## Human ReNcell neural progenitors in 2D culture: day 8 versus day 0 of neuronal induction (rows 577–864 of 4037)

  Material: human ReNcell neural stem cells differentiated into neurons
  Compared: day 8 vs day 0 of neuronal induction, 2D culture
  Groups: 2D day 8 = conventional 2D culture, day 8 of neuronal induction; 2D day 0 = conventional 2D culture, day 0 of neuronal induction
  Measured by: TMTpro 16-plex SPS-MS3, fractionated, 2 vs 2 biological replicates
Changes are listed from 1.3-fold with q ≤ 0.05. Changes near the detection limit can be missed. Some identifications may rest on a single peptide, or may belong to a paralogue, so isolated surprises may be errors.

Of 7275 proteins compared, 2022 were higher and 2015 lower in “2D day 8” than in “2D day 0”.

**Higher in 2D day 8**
Gene name	Name	Factor	Consistent replicates
BBS9	Protein PTHB1	3.2x	2/2
GNAZ	Guanine nucleotide-binding protein G(z) subunit alpha	3.2x	2/2
AP3B2	AP-3 complex subunit beta-2	3.2x	2/2
CKMT1A	Creatine kinase U-type, mitochondrial	3.2x	2/2
MAGED4	Melanoma-associated antigen D4	3.2x	2/2
MAP1B	Microtubule-associated protein 1B	3.2x	2/2
ARSG	Arylsulfatase G	3.2x	2/2
CLIP3	CAP-Gly domain-containing linker protein 3	3.2x	2/2
RAB4B	Ras-related protein Rab-4B	3.2x	2/2
PTPRA	Receptor-type tyrosine-protein phosphatase alpha	3.2x	2/2
IFIT3	Interferon-induced protein with tetratricopeptide repeats 3	3.1x	2/2
DIRAS2	GTP-binding protein Di-Ras2	3.1x	2/2
MAPK11	Mitogen-activated protein kinase 11	3.1x	2/2
TRIM47	E3 ubiquitin-protein ligase TRIM47	3.1x	2/2
OSBPL2	Oxysterol-binding protein-related protein 2	3.1x	2/2
S100A1	Protein S100-A1	3.1x	2/2
BBS2	BBSome complex member BBS2	3.1x	2/2
CLCN6	H(+)/Cl(-) exchange transporter 6	3.1x	2/2
CERS4	Ceramide synthase 4	3.1x	2/2
HSPB8	Heat shock protein beta-8	3.1x	2/2
OSBPL7	Oxysterol-binding protein-related protein 7	3.1x	2/2
GDAP1	Ganglioside-induced differentiation-associated protein 1	3.1x	2/2
NSMF	NMDA receptor synaptonuclear signaling and neuronal migration factor	3.1x	2/2
CHL1	Neural cell adhesion molecule L1-like protein	3.1x	2/2
MEGF8	Multiple epidermal growth factor-like domains protein 8	3x	2/2
FHIT	Bis(5'-adenosyl)-triphosphatase	3x	2/2
ISG15	Ubiquitin-like protein ISG15	3x	2/2
C18orf32	UPF0729 protein C18orf32	3x	2/2
GAB2	GRB2-associated-binding protein 2	3x	2/2
SUGCT	Succinyl-CoA:glutarate CoA-transferase	3x	2/2
CRELD1	Protein disulfide isomerase CRELD1	3x	2/2
GLUD1	Glutamate dehydrogenase 1, mitochondrial	3x	2/2
ADGRB2	Adhesion G protein-coupled receptor B2	3x	2/2
MECP2	Methyl-CpG-binding protein 2	3x	2/2
DCAKD	Dephospho-CoA kinase domain-containing protein	3x	2/2
PBXIP1	Pre-B-cell leukemia transcription factor-interacting protein 1	3x	2/2
CTSB	Cathepsin B	3x	2/2
RND2	Rho-related GTP-binding protein RhoN	3x	2/2
KRIT1	Krev interaction trapped protein 1	3x	2/2
NEO1	Neogenin	3x	2/2
AK7	Adenylate kinase 7	3x	2/2
H1-0	Histone H1.0	3x	2/2
PTPRE	Receptor-type tyrosine-protein phosphatase epsilon	3x	2/2
PPP2R5B	Serine/threonine-protein phosphatase 2A 56 kDa regulatory subunit beta isoform	3x	2/2
NXN	Nucleoredoxin	3x	2/2
COL26A1	Collagen alpha-1(XXVI) chain	2.9x	2/2
PLCD3	1-phosphatidylinositol 4,5-bisphosphate phosphodiesterase delta-3	2.9x	2/2
PEX26	Peroxisome assembly protein 26	2.9x	2/2
VANGL2	Vang-like protein 2	2.9x	2/2
CHKB	Choline/ethanolamine kinase	2.9x	2/2
NACAD	NAC-alpha domain-containing protein 1	2.9x	2/2
KCNJ10	ATP-sensitive inward rectifier potassium channel 10	2.9x	2/2
HSD11B2	11-beta-hydroxysteroid dehydrogenase type 2	2.9x	2/2
ATP1B1	Sodium/potassium-transporting ATPase subunit beta-1	2.9x	2/2
PRXL2B	Prostamide/prostaglandin F synthase	2.9x	2/2
TMTC4	Protein O-mannosyl-transferase TMTC4	2.9x	2/2
WDFY3	WD repeat and FYVE domain-containing protein 3	2.9x	2/2
SBF2	Myotubularin-related protein 13	2.9x	2/2
ASAH1	Acid ceramidase	2.9x	2/2
GALK1	Galactokinase	2.9x	2/2
RBCK1	RanBP-type and C3HC4-type zinc finger-containing protein 1	2.9x	2/2
GLRX	Glutaredoxin-1	2.9x	2/2
NLRX1	NLR family member X1	2.9x	2/2
GPM6A	Neuronal membrane glycoprotein M6-a	2.9x	2/2
SHFL	Shiftless antiviral inhibitor of ribosomal frameshifting protein	2.9x	2/2
SH3BGRL3	SH3 domain-binding glutamic acid-rich-like protein 3	2.9x	2/2
ODAD4	Outer dynein arm-docking complex subunit 4	2.9x	2/2
APPL2	DCC-interacting protein 13-beta	2.9x	2/2
JAKMIP2	Janus kinase and microtubule-interacting protein 2	2.9x	2/2
ADGRG1	Adhesion G-protein coupled receptor G1	2.9x	2/2
ELMO1	Engulfment and cell motility protein 1	2.9x	2/2
CKB	Creatine kinase B-type	2.9x	2/2
DHRS1	Dehydrogenase/reductase SDR family member 1	2.9x	2/2
VPS9D1	VPS9 domain-containing protein 1	2.9x	2/2
MID1	E3 ubiquitin-protein ligase Midline-1	2.9x	2/2
MUTYH	Adenine DNA glycosylase	2.9x	2/2
CFI	Complement factor I	2.9x	2/2
ANXA6	Annexin A6	2.9x	2/2
TRIM2	Tripartite motif-containing protein 2	2.9x	2/2
CAPS	Calcyphosin	2.9x	2/2
HNMT	Histamine N-methyltransferase	2.9x	2/2
RBKS	Ribokinase	2.9x	2/2
SPATA20	Spermatogenesis-associated protein 20	2.9x	2/2
RIGI	Antiviral innate immune response receptor RIG-I	2.8x	2/2
IRF4	Interferon regulatory factor 4	2.8x	2/2
GSTM3	Glutathione S-transferase Mu 3	2.8x	2/2
EXOC6B	Exocyst complex component 6B	2.8x	2/2
NIPSNAP3A	Protein NipSnap homolog 3A	2.8x	2/2
SAT2	Thialysine N-epsilon-acetyltransferase	2.8x	2/2
TBC1D32	Protein broad-minded	2.8x	2/2
CFAP418	Cilia- and flagella-associated protein 418	2.8x	2/2
GNG2	Guanine nucleotide-binding protein G(I)/G(S)/G(O) subunit gamma-2	2.8x	2/2
SRGAP3	SLIT-ROBO Rho GTPase-activating protein 3	2.8x	2/2
SEPTIN4	Septin-4	2.8x	2/2
FSTL1	Follistatin-related protein 1	2.8x	2/2
TSC22D4	TSC22 domain family protein 4	2.8x	2/2
DENND5A	DENN domain-containing protein 5A	2.8x	2/2
ALAD	Delta-aminolevulinic acid dehydratase	2.8x	2/2
RND3	Rho-related GTP-binding protein RhoE	2.8x	2/2
TDRD7	Tudor domain-containing protein 7	2.8x	2/2
CASP1	Caspase-1	2.8x	2/2
EEIG1	Early estrogen-induced gene 1 protein	2.8x	2/2
LYPD1	Ly6/PLAUR domain-containing protein 1	2.8x	2/2
STIM1	Stromal interaction molecule 1	2.8x	2/2
ITPKB	Inositol-trisphosphate 3-kinase B	2.8x	2/2
MAN2C1	Alpha-mannosidase 2C1	2.8x	2/2
KIF5A	Kinesin heavy chain isoform 5A	2.8x	2/2
LSAMP	Limbic system-associated membrane protein	2.8x	2/2
SYBU	Syntabulin	2.8x	2/2
NAGLU	Alpha-N-acetylglucosaminidase	2.8x	2/2
AGPAT1	1-acyl-sn-glycerol-3-phosphate acyltransferase alpha	2.8x	2/2
WDR47	WD repeat-containing protein 47	2.7x	2/2
AKAP6	A-kinase anchor protein 6	2.7x	2/2
SEMA6D	Semaphorin-6D	2.7x	2/2
BBS7	BBSome complex member BBS7	2.7x	2/2
EPB41L1	Band 4.1-like protein 1	2.7x	2/2
PCDH9	Protocadherin-9	2.7x	2/2
BTD	Biotinidase	2.7x	2/2
ERBB4	Receptor tyrosine-protein kinase erbB-4	2.7x	2/2
LRP1B	Low-density lipoprotein receptor-related protein 1B	2.7x	2/2
PLXNA2	Plexin-A2	2.7x	2/2
GNG11	Guanine nucleotide-binding protein G(I)/G(S)/G(O) subunit gamma-11	2.7x	2/2
TATDN3	Deoxyribonuclease TATDN3	2.7x	2/2
CDKN2C	Cyclin-dependent kinase 4 inhibitor C	2.7x	2/2
ACSF2	Medium-chain acyl-CoA ligase ACSF2, mitochondrial	2.7x	2/2
ACADS	Short-chain specific acyl-CoA dehydrogenase, mitochondrial	2.7x	2/2
ACAA1	3-ketoacyl-CoA thiolase, peroxisomal	2.7x	2/2
TMEM134	Transmembrane protein 134	2.7x	2/2
OCLN	Occludin	2.7x	2/2
MRC2	C-type mannose receptor 2	2.7x	2/2
CACHD1	VWFA and cache domain-containing protein 1	2.7x	2/2
NLGN2	Neuroligin-2	2.7x	2/2
CPNE5	Copine-5	2.7x	2/2
BMERB1	bMERB domain-containing protein 1	2.7x	2/2
LYRM9	LYR motif-containing protein 9	2.7x	2/2
SGSH	N-sulphoglucosamine sulphohydrolase	2.7x	2/2
GNG5	Guanine nucleotide-binding protein G(I)/G(S)/G(O) subunit gamma-5	2.7x	2/2
DPP7	Dipeptidyl peptidase 2	2.7x	2/2
SAMD8	Sphingomyelin synthase-related protein 1	2.7x	2/2
MARCKS	Myristoylated alanine-rich C-kinase substrate	2.7x	2/2
ATL1	Atlastin-1	2.6x	2/2
GNB2	Guanine nucleotide-binding protein G(I)/G(S)/G(T) subunit beta-2	2.6x	2/2
VASN	Vasorin	2.6x	2/2
ARL6IP5	PRA1 family protein 3	2.6x	2/2

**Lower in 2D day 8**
Gene name	Protein name	Factor	Consistent replicates
WDR36	WD repeat-containing protein 36	2.7x	2/2
SLC7A1	High affinity cationic amino acid transporter 1	2.7x	2/2
EXOSC10	Exosome complex component 10	2.7x	2/2
EHD4	EH domain-containing protein 4	2.7x	2/2
ZNF700	Zinc finger protein 700	2.7x	2/2
MZT2A	Mitotic-spindle organizing protein 2A	2.7x	2/2
EZH2	Histone-lysine N-methyltransferase EZH2	2.6x	2/2
EXOSC1	Exosome complex component CSL4	2.6x	2/2
MTREX	Exosome RNA helicase MTR4	2.6x	2/2
VRK1	Serine/threonine-protein kinase VRK1	2.6x	2/2
GMPS	GMP synthase [glutamine-hydrolyzing]	2.6x	2/2
FAR1	Fatty acyl-CoA reductase 1	2.6x	2/2
RSL24D1	Probable ribosome biogenesis protein RLP24	2.6x	2/2
SYNGR2	Synaptogyrin-2	2.6x	2/2
POLR1D	DNA-directed RNA polymerases I and III subunit RPAC2	2.6x	2/2
NXT1	NTF2-related export protein 1	2.6x	2/2
GPRIN1	G protein-regulated inducer of neurite outgrowth 1	2.6x	2/2
IFRD2	Interferon-related developmental regulator 2	2.6x	2/2
EXOSC2	Exosome complex component RRP4	2.6x	2/2
PPP4R1	Serine/threonine-protein phosphatase 4 regulatory subunit 1	2.6x	2/2
DHX33	ATP-dependent RNA helicase DHX33	2.6x	2/2
KEAP1	Kelch-like ECH-associated protein 1	2.6x	2/2
TNRC6A	Trinucleotide repeat-containing gene 6A protein	2.6x	2/2
DDX18	ATP-dependent RNA helicase DDX18	2.6x	2/2
NOL11	Nucleolar protein 11	2.6x	2/2
RRP1B	Ribosomal RNA processing protein 1 homolog B	2.6x	2/2
ACLY	ATP-citrate synthase	2.6x	2/2
GEMIN4	Gem-associated protein 4	2.6x	2/2
CCDC86	Coiled-coil domain-containing protein 86	2.6x	2/2
TFB1M	Dimethyladenosine transferase 1, mitochondrial	2.6x	2/2
CCNT1	Cyclin-T1	2.6x	2/2
BYSL	Bystin	2.6x	2/2
LTV1	Protein LTV1 homolog	2.6x	2/2
TIMM17A	Mitochondrial import inner membrane translocase subunit Tim17-A	2.6x	2/2
SDHB	Succinate dehydrogenase [ubiquinone] iron-sulfur subunit, mitochondrial	2.6x	2/2
DDX10	Probable ATP-dependent RNA helicase DDX10	2.6x	2/2
TMPO	Lamina-associated polypeptide 2, isoform alpha	2.6x	2/2
NOP53	Ribosome biogenesis protein NOP53	2.6x	2/2
UTP15	U3 small nucleolar RNA-associated protein 15 homolog	2.6x	2/2
RFC3	Replication factor C subunit 3	2.5x	2/2
ALKBH1	Nucleic acid dioxygenase ALKBH1	2.5x	2/2
MSH6	DNA mismatch repair protein Msh6	2.5x	2/2
NSRP1	Nuclear speckle splicing regulatory protein 1	2.5x	2/2
WEE1	Wee1-like protein kinase	2.5x	2/2
NFATC2IP	NFATC2-interacting protein	2.5x	2/2
CMC2	COX assembly mitochondrial protein 2 homolog	2.5x	2/2
BTF3	Transcription factor BTF3	2.5x	2/2
GNL2	Nucleolar GTP-binding protein 2	2.5x	2/2
CNBP	CCHC-type zinc finger nucleic acid binding protein	2.5x	2/2
FBXO9	F-box only protein 9	2.5x	2/2
POP7	Ribonuclease P protein subunit p20	2.5x	2/2
PPAN	Suppressor of SWI4 1 homolog	2.5x	2/2
MPHOSPH10	U3 small nucleolar ribonucleoprotein protein MPP10	2.5x	2/2
SDHAF3	Succinate dehydrogenase assembly factor 3, mitochondrial	2.5x	2/2
PARP2	Poly [ADP-ribose] polymerase 2	2.5x	2/2
OGFOD1	Prolyl 3-hydroxylase OGFOD1	2.5x	2/2
PWP2	Periodic tryptophan protein 2 homolog	2.5x	2/2
DCAF13	DDB1- and CUL4-associated factor 13	2.5x	2/2
RANGAP1	Ran GTPase-activating protein 1	2.5x	2/2
MSH2	DNA mismatch repair protein Msh2	2.5x	2/2
RNASEH2C	Ribonuclease H2 subunit C	2.5x	2/2
P3H3	Prolyl 3-hydroxylase 3	2.5x	2/2
WRN	Bifunctional 3'-5' exonuclease/ATP-dependent helicase WRN	2.5x	2/2
TBL3	Transducin beta-like protein 3	2.5x	2/2
TANC1	Protein TANC1	2.5x	2/2
SH3KBP1	SH3 domain-containing kinase-binding protein 1	2.5x	2/2
SMYD2	N-lysine methyltransferase SMYD2	2.5x	2/2
GRAMD1C	Protein Aster-C	2.5x	2/2
SPAG7	Sperm-associated antigen 7	2.5x	2/2
DOT1L	Histone-lysine N-methyltransferase, H3 lysine-79 specific	2.5x	2/2
NT5DC3	5'-nucleotidase domain-containing protein 3	2.5x	2/2
EIF1	Eukaryotic translation initiation factor 1	2.5x	2/2
CD109	CD109 antigen	2.5x	2/2
SPDL1	Protein Spindly	2.5x	2/2
SRPK1	SRSF protein kinase 1	2.5x	2/2
PLIN2	Perilipin-2	2.4x	2/2
PSME3	Proteasome activator complex subunit 3	2.4x	2/2
WDR75	WD repeat-containing protein 75	2.4x	2/2
PODXL	Podocalyxin	2.4x	2/2
NIP7	60S ribosome subunit biogenesis protein NIP7 homolog	2.4x	2/2
TELO2	Telomere length regulation protein TEL2 homolog	2.4x	2/2
CEBPZ	CCAAT/enhancer-binding protein zeta	2.4x	2/2
RCC2	Protein RCC2	2.4x	2/2
MGAT1	Alpha-1,3-mannosyl-glycoprotein 2-beta-N-acetylglucosaminyltransferase	2.4x	2/2
WDR12	Ribosome biogenesis protein WDR12	2.4x	2/2
PDE8A	High affinity cAMP-specific and IBMX-insensitive 3',5'-cyclic phosphodiesterase 8A	2.4x	2/2
MALT1	Mucosa-associated lymphoid tissue lymphoma translocation protein 1	2.4x	2/2
USP13	Ubiquitin carboxyl-terminal hydrolase 13	2.4x	2/2
TTF2	Transcription termination factor 2	2.4x	2/2
SMARCC1	SWI/SNF complex subunit SMARCC1	2.4x	2/2
DCTPP1	dCTP pyrophosphatase 1	2.4x	2/2
RP9	Retinitis pigmentosa 9 protein	2.4x	2/2
UIMC1	BRCA1-A complex subunit RAP80	2.4x	2/2
POLR1B	DNA-directed RNA polymerase I subunit RPA2	2.4x	2/2
TTI1	TELO2-interacting protein 1 homolog	2.4x	2/2
GTF2E1	General transcription factor IIE subunit 1	2.4x	2/2
TRIR	Telomerase RNA component interacting RNase	2.4x	2/2
NOP2	28S rRNA (cytosine(4447)-C(5))-methyltransferase	2.4x	2/2
TBRG4	FAST kinase domain-containing protein 4	2.4x	2/2
SSNA1	Microtubule nucleation factor SSNA1	2.4x	2/2
YTHDF2	YTH domain-containing family protein 2	2.4x	2/2
DNAJC7	DnaJ homolog subfamily C member 7	2.4x	2/2
ARAP3	Arf-GAP with Rho-GAP domain, ANK repeat and PH domain-containing protein 3	2.4x	2/2
PABPC4	Polyadenylate-binding protein 4	2.4x	2/2
ENC1	Ectoderm-neural cortex protein 1	2.4x	2/2
WDR3	WD repeat-containing protein 3	2.4x	2/2
NSUN3	tRNA (cytosine(34)-C(5))-methyltransferase, mitochondrial	2.4x	2/2
MTERF3	Transcription termination factor 3, mitochondrial	2.4x	2/2
NDUFAF2	NADH dehydrogenase [ubiquinone] 1 alpha subcomplex assembly factor 2	2.4x	2/2
CD320	CD320 antigen	2.4x	2/2
RPS21	Small ribosomal subunit protein eS21	2.4x	2/2
KRI1	Protein KRI1 homolog	2.4x	2/2
POLR1E	DNA-directed RNA polymerase I subunit RPA49	2.4x	2/2
PDCD11	Protein RRP5 homolog	2.4x	2/2
ZNF622	Cytoplasmic 60S subunit biogenesis factor ZNF622	2.4x	2/2
FBLN1	Fibulin-1	2.4x	2/2
MCMBP	Mini-chromosome maintenance complex-binding protein	2.4x	2/2
RSL1D1	Ribosomal L1 domain-containing protein 1	2.4x	2/2
ZNF281	Zinc finger protein 281	2.4x	2/2
NOPCHAP1	NOP protein chaperone 1	2.4x	2/2
TXLNG	Gamma-taxilin	2.4x	2/2
ELAC2	Zinc phosphodiesterase ELAC protein 2	2.4x	2/2
WDR46	WD repeat-containing protein 46	2.4x	2/2
C9orf40	Uncharacterized protein C9orf40	2.4x	2/2
NOL7	U3 small nucleolar RNA-associated protein NOL7	2.4x	2/2
FKBP11	Peptidyl-prolyl cis-trans isomerase FKBP11	2.4x	2/2
EEF2KMT	Protein-lysine N-methyltransferase EEF2KMT	2.4x	2/2
ELL	RNA polymerase II elongation factor ELL	2.4x	2/2
PRMT1	Protein arginine N-methyltransferase 1	2.4x	2/2
RTTN	Rotatin	2.4x	2/2
PM20D2	Xaa-Arg dipeptidase	2.4x	2/2
ARHGEF2	Rho guanine nucleotide exchange factor 2	2.4x	2/2
CPNE7	Copine-7	2.4x	2/2
DDX49	Probable ATP-dependent RNA helicase DDX49	2.3x	2/2
ERI1	3'-5' exoribonuclease 1	2.3x	2/2
SUPT16H	FACT complex subunit SPT16	2.3x	2/2
CCDC137	Coiled-coil domain-containing protein 137	2.3x	2/2
DDX56	Probable ATP-dependent RNA helicase DDX56	2.3x	2/2
RRP1	Ribosomal RNA processing protein 1 homolog A	2.3x	2/2
MPHOSPH6	M-phase phosphoprotein 6	2.3x	2/2
REEP4	Receptor expression-enhancing protein 4	2.3x	2/2
TTF1	Transcription termination factor 1	2.3x	2/2
JUND	Transcription factor JunD	2.3x	2/2
EED	Polycomb protein EED	2.3x	2/2